Lymphocyte activation gene 3 protein (LAG3) in Homo sapiens

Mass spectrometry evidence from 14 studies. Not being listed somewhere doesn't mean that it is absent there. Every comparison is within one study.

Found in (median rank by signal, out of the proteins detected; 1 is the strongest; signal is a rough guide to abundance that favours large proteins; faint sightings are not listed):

• cartilage	no. 420 of 620 (1 study)
• inner annulus fibrosus	no. 620 of 970 (1 study)
• CD8+ CAR-T cells	no. 1800 of 6400 (1 study)
• CD8+ T cells	no. 1800 of 2900 (1 study)
• T cells	no. 2300 of 4200 (4 studies, 1600 to 3500)
• breast	no. 3200 of 5900 (1 study)
• CD4+ CAR-T cells	no. 3600 of 5100 (1 study)
• metastatic pancreatic ductal adenocarcinoma tumor	no. 4500 of 7000 (1 study)
• articular chondrocytes	no. 4900 of 7200 (1 study)

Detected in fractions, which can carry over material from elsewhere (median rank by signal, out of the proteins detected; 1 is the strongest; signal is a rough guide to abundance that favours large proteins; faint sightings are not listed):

• plasma cells, cell surface	no. 910 of 3500 (1 study)

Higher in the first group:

• primary human CD4 T cells; 100 U interferon-beta vs vehicle at time point 6: 1.7× (n=4)
• primary human CD4 T cells; 100 U interferon-beta vs vehicle at time point 7: 4.6× (n=4)
• primary human CD4 T cells; 1000 U interferon-beta vs vehicle at time point 7: 4.9× (n=4)
• IL-2 expanded human MAIT cells isolated from blood and cultured; stimulation (anti-CD3/CD28, IL-12, IL-18, 18 h) vs IL-2 only: 4.6× (n=4)
• in vitro stimulated primary human T cells; chronic vs acute stimulation at day 6: 11× (n=3)
• in vitro stimulated primary human T cells; chronic vs acute stimulation at day 8: 11× (n=3)